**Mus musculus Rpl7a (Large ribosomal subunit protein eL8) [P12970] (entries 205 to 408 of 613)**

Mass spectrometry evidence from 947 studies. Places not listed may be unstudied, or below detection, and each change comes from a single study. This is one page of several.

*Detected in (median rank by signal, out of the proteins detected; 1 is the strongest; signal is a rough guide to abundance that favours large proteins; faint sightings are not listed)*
- cortical projection neurons  no. 170 of 1400 (1 study)
- B16 cells  no. 340 of 5600 (1 study)
- kidney (Mus musculus with Mouse kidney parvovirus)  no. 210 of 2100 (1 study)
- ileum  no. 180 of 1600 (3 studies, 110 to 380)
- frontal cortex  no. 340 of 5400 (2 studies, 200 to 480)
- calvaria  no. 320 of 4600 (1 study)
- liver  no. 320 of 4500 (97 studies, middle half 230 to 480)
- PMJ2-R cells  no. 92 of 370 (1 study)
- cortical thymic epithelial cells  no. 260 of 2900 (1 study)
- alveolar type 2 cells  no. 300 of 3700 (1 study)
- nucleus pulposus  no. 320 of 4300 (1 study)
- MII oocytes  no. 350 of 5200 (3 studies, 230 to 760)
- B cells  no. 380 of 6000 (3 studies, 300 to 1000)
- testis  no. 370 of 5500 (8 studies, middle half 240 to 650)
- alveolar macrophages  no. 310 of 4000 (1 study)
- Purkinje cells  no. 250 of 2600 (1 study)
- gonadal adipose tissue  no. 400 of 6400 (1 study)
- sublingual gland  no. 310 of 3900 (1 study)
- pre-B cells  no. 270 of 3000 (2 studies, 75 to 470)
- thoracic aorta  no. 450 of 7900 (1 study)
- NSC-34 cells  no. 410 of 6300 (1 study)
- gonadal white adipocytes  no. 450 of 7600 (1 study)
- Th2 cells  no. 430 of 7200 (2 studies, 170 to 700)
- morula  no. 290 of 3300 (3 studies, 120 to 1100)
- left atrium  no. 380 of 5300 (2 studies, 360 to 390)
- suprachiasmatic nucleus  no. 200 of 1500 (1 study)
- late 2-cell embryo  no. 370 of 5200 (2 studies, 320 to 430)
- colon tuft cells  no. 150 of 830 (1 study)
- cornea  no. 170 of 1000 (2 studies, 160 to 180)
- right atrium  no. 400 of 5500 (2 studies)
- heart left ventricle  no. 370 of 4200 (5 studies, 280 to 620)
- adipose tissue  no. 460 of 6500 (1 study)
- skeletal muscle fibers  no. 220 of 1500 (3 studies, 190 to 1100)
- embryonic cerebral cortex  no. 460 of 6200 (2 studies, 290 to 630)
- left ventricle  no. 400 of 4700 (6 studies, 330 to 960)
- hippocampal CA pyramidal cell layer  no. 360 of 3800 (1 study)
- cerebellum  no. 360 of 3600 (11 studies, middle half 280 to 540)
- pelvis  no. 470 of 6100 (1 study)
- extensor digitorum longus muscle  no. 350 of 3400 (2 studies, 260 to 440)
- liver endothelial cells  no. 390 of 4100 (1 study)
- Hoxb8-derived neutrophils  no. 380 of 3900 (1 study)
- ear dermis  no. 270 of 2000 (1 study)
- right ventricle  no. 430 of 4800 (4 studies, 370 to 1100)
- lung  no. 440 of 5000 (21 studies, middle half 250 to 750)
- blood basophils  no. 380 of 3700 (1 study)
- hippocampal graft (Homo sapiens with Mus musculus)  no. 540 of 7600 (1 study)
- ovary  no. 520 of 6900 (2 studies, 290 to 750)
- ML-1 cells  no. 520 of 7000 (1 study)
- epididymal white adipose tissue  no. 440 of 4800 (5 studies, 130 to 1200)
- hepatocytes  no. 400 of 3900 (5 studies, 160 to 1200)
- cortical neurons (Mus musculus with West Nile virus)  no. 460 of 4800 (1 study)
- forearm bone  no. 530 of 6400 (1 study)
- bone marrow stromal cells  no. 190 of 800 (1 study)
- bone marrow myeloid cells  no. 120 of 300 (1 study)
- cortico-hippocampal neurons  no. 420 of 3800 (1 study)
- cornea (Mus musculus with Homo sapiens)  no. 190 of 830 (1 study)
- back skin dermis  no. 290 of 1900 (1 study)
- cortical cultures  no. 350 of 2700 (2 studies, 210 to 490)
- quadriceps muscle  no. 380 of 3100 (3 studies, 210 to 1000)
- round spermatids  no. 540 of 6100 (2 studies, 240 to 840)
- forebrain  no. 480 of 4700 (2 studies, 280 to 670)
- prefrontal cortex  no. 520 of 5600 (4 studies, 260 to 680)
- retina  no. 470 of 4400 (13 studies, middle half 410 to 480)
- urinary catheter (Mus musculus with Enterococcus faecalis)  no. 82 of 140 (1 study)
- kidney  no. 510 of 5100 (27 studies, middle half 380 to 670)
- tibialis anterior muscle  no. 320 of 2000 (3 studies, 260 to 350)
- oocytes  no. 320 of 2000 (8 studies, middle half 280 to 500)
- lung endothelial cells  no. 220 of 900 (1 study)
- full-grown oocytes  no. 420 of 3200 (2 studies, 250 to 590)
- neocortex  no. 540 of 5100 (1 study)
- cortical astrocytes  no. 610 of 6500 (1 study)
- subcutaneous white adipose tissue  no. 600 of 6100 (3 studies, 450 to 960)
- blood myeloid cells  no. 600 of 6000 (1 study)
- intestine  no. 600 of 6000 (4 studies, 290 to 870)
- femur  no. 620 of 6200 (1 study)
- brain endothelial cells  no. 490 of 3700 (6 studies, 160 to 1100)
- heart endothelial cells  no. 230 of 820 (1 study)
- 4-cell embryo  no. 480 of 3600 (2 studies, 300 to 660)
- motor cortex  no. 370 of 2100 (1 study)
- brown adipose tissue  no. 540 of 4300 (11 studies, middle half 360 to 650)
- dentate gyrus granule cell layer  no. 500 of 3700 (1 study)
- cultured hippocampal neurons  no. 540 of 4400 (1 study)
- MH22a cells  no. 660 of 6300 (1 study)
- periodontal ligament  no. 190 of 500 (1 study)
- midbrain  no. 600 of 5100 (1 study)
- soleus muscle  no. 560 of 4200 (7 studies, 220 to 1000)
- skeletal muscle  no. 490 of 3200 (17 studies, middle half 390 to 640)
- muscle  no. 510 of 3500 (3 studies, 340 to 980)
- spinal cord  no. 500 of 3300 (6 studies, 290 to 880)
- skeletal muscle endothelial cells  no. 260 of 810 (1 study)
- hippocampal slice culture  no. 390 of 1800 (1 study)
- spleen T cells  no. 540 of 3300 (1 study)
- aortic root  no. 460 of 2400 (1 study)
- gastrocnemius muscle  no. 530 of 3100 (6 studies, 340 to 840)
- circle of Willis  no. 600 of 4000 (1 study)
- podocytes  no. 710 of 5500 (2 studies, 160 to 1300)
- tendon  no. 460 of 2300 (3 studies, 95 to 1600)
- hypothalamus  no. 600 of 3900 (9 studies, middle half 550 to 770)
- mixed forebrain culture  no. 560 of 3300 (1 study)
- intestinal smooth muscle  no. 300 of 960 (1 study)
- sperm  no. 630 of 4200 (3 studies, 440 to 1100)
- bone marrow neutrophils  no. 600 of 3700 (4 studies, 350 to 1000)
- cerebral microvessels  no. 470 of 2300 (1 study)
- triceps brachii muscle  no. 440 of 2000 (1 study)
- aortic arch  no. 360 of 1300 (2 studies, 240 to 470)
- brain  no. 720 of 5000 (45 studies, middle half 580 to 1000)
- astrocytes  no. 840 of 6800 (2 studies, 670 to 1000)
- trachea  no. 360 of 1300 (1 study)
- myeloid-derived suppressor cells  no. 190 of 340 (1 study)
- ventral tegmental area  no. 590 of 3200 (1 study)
- cerebral cortex  no. 690 of 4400 (16 studies, middle half 540 to 810)
- cortex  no. 530 of 2500 (3 studies, 490 to 1000)
- heart  no. 620 of 3400 (36 studies, middle half 490 to 760)
- type II pneumocytes  no. 430 of 1600 (1 study)
- hepatocellular carcinoma tumor  no. 370 of 1100 (1 study)
- germinal vesicle oocytes  no. 680 of 3800 (2 studies, 640 to 730)
- lung neutrophils  no. 700 of 4000 (2 studies, 690 to 720)
- blood plasma  no. 550 of 2400 (1 study)
- lung fibroblasts  no. 950 of 7100 (1 study)
- gonadal white adipose tissue  no. 370 of 1000 (1 study)
- aorta  no. 680 of 3600 (5 studies, 390 to 980)
- flexor digitorum brevis muscle  no. 470 of 1700 (1 study)
- striatum  no. 790 of 4700 (11 studies, middle half 540 to 1100)
- sciatic nerve  no. 870 of 5500 (6 studies, 500 to 1800)
- cardiomyocytes  no. 500 of 1800 (3 studies, 400 to 580)
- brainstem  no. 830 of 5000 (2 studies, 260 to 1400)
- visceral adipose tissue  no. 960 of 6300 (2 studies, 760 to 1200)
- activated splenocytes  no. 860 of 5000 (1 study)
- monocytic MDSCs  no. 530 of 1900 (1 study)
- hippocampus  no. 780 of 4100 (43 studies, middle half 620 to 1400)
- dorsal root ganglion macrophages  no. 530 of 1900 (1 study)
- 1-cell embryo  no. 620 of 2500 (1 study)
- orthotopic ovarian tumor  no. 380 of 930 (1 study)
- thalamus  no. 1200 of 8800 (1 study)
- saliva  no. 680 of 2700 (1 study)
- intestinal juice  no. 250 of 360 (1 study)
- subcutaneous adipose tissue  no. 1100 of 6200 (2 studies, 740 to 1400)
- activated T cells  no. 660 of 2300 (1 study)
- diaphragm  no. 1100 of 6100 (1 study)
- cerebrospinal fluid  no. 750 of 2800 (1 study)
- synovial fluid  no. 630 of 2000 (1 study)
- activated CD4+ T cells  no. 980 of 4600 (2 studies, 780 to 1200)
- cochlea  no. 570 of 1300 (1 study)
- olfactory bulb  no. 970 of 3600 (3 studies, 190 to 1400)
- cone photoreceptors  no. 550 of 1100 (1 study)
- small mesenteric artery  no. 560 of 1100 (1 study)
- medial prefrontal cortex  no. 860 of 2400 (1 study)
- 2-cell embryo  no. 870 of 2200 (1 study)
- urine  no. 830 of 2000 (1 study)
- heart infarct border zone  no. 1000 of 2900 (1 study)
- metaphase II oocytes  no. 760 of 1600 (1 study)
- nucleus accumbens  no. 830 of 1900 (3 studies, 670 to 1700)
- middle cerebral artery  no. 640 of 1100 (1 study)
- lacrimal gland  no. 750 of 1500 (1 study)
- skin fibroblasts  no. 1400 of 5400 (1 study)
- superior mesenteric artery  no. 1000 of 2400 (1 study)
- muscle-tendon junction  no. 1300 of 3400 (1 study)
- peripheral nerve  no. 1700 of 2900 (1 study)

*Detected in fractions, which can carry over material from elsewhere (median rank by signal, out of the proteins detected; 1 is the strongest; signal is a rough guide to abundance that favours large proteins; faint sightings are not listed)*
- Engelbreth-Holm-Swarm sarcoma, extracellular matrix  no. 10 of 1600 (1 study)
- MC3T3-E1 cells, matrix vesicles  no. 10 of 1600 (1 study)
- frontal cortex, synaptosomes  no. 15 of 3000 (1 study)
- cancer-associated fibroblasts, culture medium  no. 24 of 3400 (1 study)
- embryonic stem cells, ribosome-associated proteins  no. 12 of 730 (1 study)
- pluripotent stem cells, chromatin  no. 40 of 5600 (1 study)
- forebrain, ribosome-enriched fraction  no. 11 of 400 (1 study)
- embryonic stem cells, ribosome pellet  no. 16 of 730 (1 study)
- stem cells, chromatin  no. 42 of 4300 (1 study)
- B16-F10 cells, protein aggregates  no. 25 of 1400 (1 study)
- RAW264.7 osteoclast-like cells, extracellular vesicles  no. 18 of 610 (1 study)
- embryonic tissues, ribosomes  no. 18 of 570 (1 study)
- embryonic stem cells, acid-extracted histones  no. 27 of 1200 (1 study)
- thymus, ribosomes  no. 13 of 230 (1 study)
- brain, ribosomes  no. 16 of 340 (1 study)
- leptotene/zygotene spermatocytes, chromatin  no. 36 of 1700 (1 study)
- liver, ribosomes  no. 15 of 280 (1 study)
- kidney, ribosomes  no. 16 of 310 (1 study)
- neocortex, polysomes  no. 41 of 2000 (1 study)
- RAW264.7 cells, exosomes  no. 26 of 790 (1 study)
- GT1-7 cells, light organelle pellet  no. 55 of 3500 (1 study)
- cortical neuron soma, soma  no. 71 of 5800 (1 study)
- testis, 80S ribosomes  no. 36 of 1400 (1 study)
- Neuro-2a cells, soluble fraction  no. 35 of 1300 (1 study)
- C2C12 cells, cytoplasm  no. 85 of 6900 (1 study)
- pancreas, extracellular matrix-enriched fraction  no. 42 of 1200 (1 study)
- splenic dendritic cells, intracellular compartment  no. 47 of 1500 (1 study)
- Matrigel, extracellular matrix  no. 27 of 460 (1 study)
- embryonic stem cells, cytosol  no. 72 of 3300 (1 study)
- J774 macrophages, light membranes  no. 70 of 3100 (1 study)
- bone marrow, cytoplasm  no. 110 of 7300 (1 study)
- neocortex, 80S ribosomes  no. 61 of 2200 (1 study)
- embryonic stem cells, mitotic chromosomes  no. 72 of 3100 (1 study)
- heart, decellularized extracellular matrix  no. 69 of 2600 (1 study)
- hepatic stellate cells, cytosol  no. 76 of 3100 (1 study)
- 4T1 cells, small extracellular vesicles  no. 79 of 3300 (2 studies, 78 to 80)
- induced regulatory T cells, cell surface  no. 69 of 2400 (1 study)
- mesothelial cells, cytosol  no. 96 of 4200 (1 study)
- GT1-7 cells, mitochondria  no. 87 of 3400 (1 study)
- mesothelial cells, membranes  no. 120 of 6000 (1 study)
- cytotoxic T cells, culture medium  no. 51 of 1000 (1 study)
- small intestinal epithelial cells, cytosol  no. 120 of 4900 (1 study)
- macrophages, ribosomes  no. 66 of 1400 (1 study)
- MH-S cells, extracellular vesicles  no. 120 of 4300 (1 study)
- brain, extracellular vesicles  no. 89 of 2300 (2 studies, 74 to 100)
- hepatic stellate cells, membranes  no. 120 of 3900 (1 study)